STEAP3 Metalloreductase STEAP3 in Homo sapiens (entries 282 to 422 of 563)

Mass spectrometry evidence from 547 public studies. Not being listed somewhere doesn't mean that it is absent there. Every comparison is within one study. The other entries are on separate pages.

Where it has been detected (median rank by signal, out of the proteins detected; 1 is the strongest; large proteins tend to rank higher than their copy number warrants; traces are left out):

melanoma [#4600 of 7300 (1 study)]
OPM-2 cells [#4900 of 8100 (1 study)]
fibroblasts (Homo sapiens with Human betaherpesvirus 5) [#4500 of 6900 (1 study)]
HUVEC [#5100 of 8900 (2 studies, 5100 to 5200)]
organotypic epidermis [#4500 of 6700 (1 study)]
BE(2)-C cells [#4700 of 7400 (1 study)]
RKO cells [#4700 of 7400 (1 study)]
blood outgrowth endothelial cells [#5000 of 8300 (1 study)]
Calu-3 cells [#4700 of 7400 (1 study)]
fibroblasts (Homo sapiens with Murine respirovirus) [#4800 of 7300 (1 study)]
LNCaP cells [#4500 of 6600 (3 studies, 3600 to 4700)]
endothelial colony forming cells [#5100 of 8300 (1 study)]
AsPC-1 cells [#4600 of 6700 (1 study)]
colon organoids [#4900 of 7500 (1 study)]
embryonic stem cells [#5400 of 8900 (3 studies, 5000 to 6100)]
iPSC-derived macrophages [#5600 of 9100 (1 study)]
Calu-3 cells (Homo sapiens with Severe acute respiratory syndrome coronavirus 2) [#5100 of 7400 (2 studies)]
SK-N-BE(2) cells [#5200 of 7600 (1 study)]
renal proximal tubular epithelial cells (Homo sapiens with BK polyomavirus) [#5200 of 7500 (1 study)]
foreskin fibroblasts [#5700 of 8800 (1 study)]
kidney tubular epithelial cells [#6400 of 9200 (1 study)]

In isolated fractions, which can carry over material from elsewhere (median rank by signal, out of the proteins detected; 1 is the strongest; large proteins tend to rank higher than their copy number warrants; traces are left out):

T128 cells, cell surface [#130 of 2800 (1 study)]
myoblasts, membranes [#180 of 3000 (1 study)]
MRC-5 cells, membranes [#230 of 2800 (1 study)]
A549 cells, early endosomes (Homo sapiens with Influenza A virus) [#520 of 7400 (1 study)]
liver, microsomes [#410 of 3800 (1 study)]
lung adenocarcinoma cell lines, membranes [#320 of 2200 (1 study)]
HEK293T cells, lysosomes [#350 of 2600 (1 study)]
C91/PL cells, virions (Homo sapiens with Human T-lymphotropic virus 1) [#340 of 2100 (1 study)]
SK-N-AS cells, plasma membrane [#530 of 4400 (1 study)]
NBL-S cells, plasma membrane [#560 of 4800 (1 study)]
pancreatic stellate cells, cell surface [#360 of 1800 (1 study)]
U2OS cells, mitochondrial membranes [#550 of 3600 (1 study)]
glioma cells, extracellular vesicles [#290 of 980 (1 study)]
HaCaT cells, cell surface [#300 of 1100 (1 study)]
blood plasma, extracellular vesicles [#490 of 2500 (3 studies, 380 to 740)]
A549 cells, late endosomes (Homo sapiens with Influenza A virus) [#890 of 7200 (1 study)]
SEM cells, cell surface [#550 of 2400 (1 study)]
glioblastoma cells, mitochondria-associated membranes [#990 of 7500 (1 study)]
SK-N-BE(2)-C cells, plasma membrane [#830 of 4900 (1 study)]
PANC-1 cells, extracellular vesicles [#630 of 2500 (1 study)]
K562 cells, lysosomal insoluble fraction [#750 of 3600 (1 study)]
trophectoderm stem cells, extracellular vesicles [#610 of 2300 (1 study)]
N/TERT keratinocytes, cell surface [#690 of 2800 (1 study)]
liver, RIPA-soluble fraction [#640 of 2200 (1 study)]
U2OS cells, mitochondria-enriched membranes [#850 of 3900 (1 study)]
RS4;11 cells, cell surface [#670 of 2400 (1 study)]
fibroblasts, mitochondria-enriched membranes [#760 of 3100 (1 study)]
ARPE-19 cells, early endosomes [#710 of 2600 (1 study)]
ARH-77 cells, cell surface [#710 of 2500 (1 study)]
HEK293T cells, microsomes [#1100 of 6400 (1 study)]
HEK293T cells, REEP5-positive ER membrane vesicles [#870 of 3700 (1 study)]
K562 cells, lysosomes [#890 of 3700 (1 study)]
pancreatic cancer cell lines, cell surface [#930 of 3600 (1 study)]
plasma cells, cell surface [#970 of 3500 (1 study)]
IMR-5 cells, plasma membrane [#1100 of 4500 (1 study)]
HEK293 cells, mitochondria [#1400 of 7000 (2 studies, 1000 to 1800)]
liver, low-speed pellet [#990 of 3600 (1 study)]
NGP cells, plasma membrane [#1200 of 5500 (1 study)]
RPE1 cells, chromatin [#1200 of 4600 (1 study)]
neuroblastoma xenograft, plasma membrane [#1200 of 4400 (1 study)]
rhabdomyosarcoma cells, membranes [#1200 of 4500 (1 study)]
IMR-90 cells, insoluble fraction [#1700 of 7300 (1 study)]

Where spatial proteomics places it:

plasma membrane (UniProt gives endosome membrane) [HFFF2 cells, SGBS preadipocytes, A549 cells]

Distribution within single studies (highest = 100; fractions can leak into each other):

biliary tract cancer cell lines 100, central nervous system cancer cell lines 48, kidney cancer cell lines 35, thyroid cancer cells 32, down to haematopoietic and lymphoid cancer cell lines 10
SK-BR-3 cells 100, HCC70 cells 78, HCC1187 cells 68, HCC1569 cells 62, down to HCC1937 cells 40
HCC2157 cells 100, MDA-MB-468 cells 38, HCC1599 cells 36, MDA-MB-231 cells 31, down to SUM185PE cells 17
hepatocytes 100, Kupffer cells 7, liver sinusoidal endothelial cells 3, hepatic stellate cells 2
SEM cells cell surface 100, BV-173 cells cell surface 70, RS4;11 cells cell surface 64, BEL-1 cells cell surface 56, down to KOPN-8 cells cell surface 14
U-937 cells 100, SKM-1 cells 92, ML-2 cells 74, PLB-985 cells 48, down to NB4 cells 7
RPMI-7951 cells 100, SH-4 cells 36, G-361 cells 35, SK-MEL-3 cells 33, down to SK-MEL-1 cells 2
697 cells 100, P30-OHKUBO cells 91, HAL-01 cells 89, COG-LL-356h cells 73, down to Jurkat cells 7
SU.86.86 cells 100, KYSE-270 cells 41, TT cells 20, COR-L24 cells 11
fractions of trophectoderm stem cells: extracellular vesicles 100, nanovesicles 16
HEK293T cells 100, CAL-33 cells 90, SK-N-AS cells 59, Jurkat cells 21
stromal vascular fraction 100, white adipose tissue 74, adipocytes 36
RPE1 cells 100, U2OS cells 77, HEK293T cells 25, HCT116 cells 24
SNU-387 cells 100, HepG2 cells 39, HLF cells 34, HuH-6 cells 26, down to PLC/PRF/5 cells 7
SK-MEL-147 cells 100, BLM cells 47, NCI-H1975 cells 25, MCF7 cells 24, down to SK-MEL-2 cells 3
HPAC cells 100, SW1990 cells 91, MIA PaCa-2 cells 84, PANC-1 cells 83, down to Panc 10.05 cells 17
SNU-387 cells 100, HepG2 cells 39, HLF cells 34, Huh-6 cells 26, down to PLC/PRF/5 cells 7
GIN8 cells membranes 100, GIN28 cells membranes 65, GIN31 cells membranes 50, astrocytes membranes 44
bone marrow reticulocytes 100
MOLM-16 cells 100, K562 cells 30, NOMO-1 cells 29
MCF10A cells 100, MDA-MB-231 cells 85, BT-549 cells 39
fractions of HEK293T cells: microsomes 100, REEP5-positive ER membrane vesicles 87, whole 26
fractions of HEK293T cells: microsomes 100, SEC61b-positive ER membrane vesicles 71, whole 41
fractions of MDA-MB-231 cells: small extracellular vesicles 100, blebbisomes 89, motile vesicles 61, large extracellular vesicles 29

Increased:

primary human brain microvascular endothelial cells | paraquat (100 µM, 24 h) vs untreated | 5.5-fold (n=3)
cultured human cells | FBL knockdown vs scrambled control, 48 h | 1.7-fold (n=3)
cultured human cells | FBL knockdown vs scrambled control, 96 h | 1.6-fold (n=3)
cultured human cells | STM METTL3 inhibitor vs DMSO | 1.4-fold (n=4)
adipocytes differentiated in culture from stromal vascular fraction cells of human subcutaneous adipose tissue | rosiglitazone vs solvent control | 1.9-fold (n=7)
human Hap1 cells | chloroquine vs untreated | 2-fold (n=2)
human Hap1 cells | chloroquine vs untreated, both DDI2 knockout | 2.2-fold (n=2)
human HCC827 lung adenocarcinoma cells | gefitinib-resistant HCC827/GR vs parental HCC827 | 1.6-fold (n=3)
human Flp-In T-REx HEK293 cells inducibly expressing V5-FLAG-tagged GCase or empty vector | E326K GCase overexpression vs empty vector | 1.4-fold (n=2)
human HEK293 cells | AOX expression in COX6B1 knockout vs COX6B1 knockout | 1.6-fold (n=3)
human HEK293T cells | cPDS vs untreated | 1.6-fold (n=5)
human HEK293T cells | ATP5PD knockout vs wild type | 1.6-fold (n=3)
human HEK293T cells | MG132 vs DMSO in cysteine-free medium | 1.8-fold (n=4)
differentiated human HepaRG hepatocyte-like cells | high-dose deoxynivalenol vs DMSO vehicle | 1.8-fold (n=4)
human HFF-1 foreskin fibroblasts | HCMV infection (72 h) vs mock, in wild-type cells | 1.6-fold (n=4)
human HFFF-TERT fibroblasts | MG132 (from 2 h after infection) vs no MG132, in vaccinia virus infection at 12 h | 1.3-fold (n=3)
human Huh7 hepatoma cells | 10 mM FAC vs untreated | 1.8-fold (n=4)
human Huh7 hepatoma cells | 10 mM FAC with copper vs untreated | 1.7-fold (n=4)
NP-40-soluble fraction of human IMR90 lung fibroblasts | replicative senescent vs proliferative | 1.7-fold (n=4)
NP-40-soluble fraction of human IMR90 lung fibroblasts | replicative senescent vs proliferative, both ATP-supplemented | 1.5-fold (n=4)
human induced pluripotent stem cells differentiated into keratinocytes in culture | day 17 of differentiation vs day 0 | 3.2-fold (n=5)
human KOLF2.1J iPSCs differentiated into neurons in culture | day 7 of neuronal differentiation vs undifferentiated iPSCs | 19-fold (n=5)
human KOLF2.1J iPSCs differentiated into neurons in culture | day 10 of neuronal differentiation vs undifferentiated iPSCs | 30-fold (n=5)
human KOLF2.1J iPSCs differentiated into neurons in culture | day 14 of neuronal differentiation vs undifferentiated iPSCs | 34-fold (n=5)
human KOLF2.1J iPSCs differentiated into neurons in culture | day 21 of neuronal differentiation vs undifferentiated iPSCs | 34-fold (n=5)
human KOLF2.1J iPSCs differentiated into neurons in culture | day 28 of neuronal differentiation vs undifferentiated iPSCs | 34-fold (n=5)
lysosomes isolated by Lyso-IP from human K562 CRISPRi cells (total lysosomal extract) | ATP6V1E1 knockdown vs non-targeting control | 2.2-fold (n=3)
fresh-frozen tumour tissue from patients with liver or bile duct cancers | hepatocellular carcinoma vs intrahepatic cholangiocarcinoma on normal liver | 6.1-fold (n=6)
human MCF10A cells | TGF-β1 (10 days) vs untreated | 1.5-fold (n=2)
human MCF7 breast cancer cells | tamoxifen-resistant (TAMR) vs parental, both serum-starved and unstimulated | 1.9-fold (n=3)
human MCF7 breast cancer cells | tamoxifen-resistant (TAMR) cells with 4-hydroxytamoxifen vs parental cells in normal medium | 1.7-fold (n=3)
human MDA-MB-231 breast cancer cells | PLXNB2 siRNA knockdown vs control siRNA, both as clusters | 1.5-fold (n=3)
human MDA-MB-231 breast cancer cells | palbociclib (7 days) vs DMSO, in serum-containing medium | 2-fold (n=2)
human MDA-MB-231 breast cancer cells | palbociclib (7 days) vs DMSO, serum-free medium for the last 24 h | 1.4-fold (n=3)
serum-free culture medium of human MDA-MB-231 breast cancer cells | palbociclib (7 days) vs DMSO | 1.4-fold (n=3)
human NB1 neuroblastoma cells | ALKAL2 with lorlatinib vs ALKAL2 alone, 24 h | 1.7-fold (n=2)
human NCI-H1975 lung carcinoma cells | TGF-beta (24 h) vs unstimulated | 1.6-fold (n=3)
human OCI-Ly18 diffuse large B cell lymphoma cells | EZH2 inhibitor vs DMSO | 1.5-fold (n=4)
human OCI-Ly18 diffuse large B cell lymphoma cells | DOT1L inhibitor plus EZH2 inhibitor vs DMSO | 1.8-fold (n=4)
human OCI-Ly8 diffuse large B cell lymphoma cells | EZH2 inhibitor vs DMSO | 1.8-fold (n=4)
human OCI-Ly8 diffuse large B cell lymphoma cells | DOT1L inhibitor plus EZH2 inhibitor vs DMSO | 1.9-fold (n=4)
human PC3 prostate cancer cells vs human RWPE-1 benign prostate epithelial cells | PC3 prostate cancer cells vs benign RWPE-1 cells, both in MEM | 2.4-fold (n=3)
orthotopic tumours from human LNCaP prostate cancer cells grown in the prostate of male nude mice | castration-resistant LNCaP-AI vs hormone-naive LNCaP tumours | 3.6-fold (n=3)
human RD embryonal rhabdomyosarcoma cells | STAU1 knockdown vs control | 2.3-fold (n=3)
human RPE1 cells arrested in G1 with palbociclib | enlarged cells vs contact-inhibited cells, both in palbociclib for 6 days | 1.3-fold (n=3)
human SH-SY5Y neuroblastoma cells | FT671 vs DMSO, undifferentiated | 4.4-fold (n=3)
small extracellular vesicles from human triple-negative breast cancer cells | chloroquine vs untreated | 1.4-fold (n=3)
small extracellular vesicles from human triple-negative breast cancer cells | chloroquine vs untreated, both in MAP1LC3B knockout | 1.4-fold (n=2)
human WaGa Merkel cell carcinoma cells | TA shRNA knockdown vs no knockdown, both with doxycycline for 9 days | 1.6-fold (n=3)

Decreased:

adrenal gland tissue from children | adrenocortical tumour vs normal adrenal tissue | 1.8-fold (n=32)
differentiated polarized monolayers of human ARPE-19 cells | LPS (24 h) vs untreated | 2.4-fold (n=3)
primary human brain astrocytes cultured from healthy cortical tissue | SARS-CoV-2 infection vs mock | 1.9-fold (n=3)
chromatin fraction of human BLaER1 cells | 24 h after induction vs uninduced, both DMSO vehicle | 2.7-fold (n=3)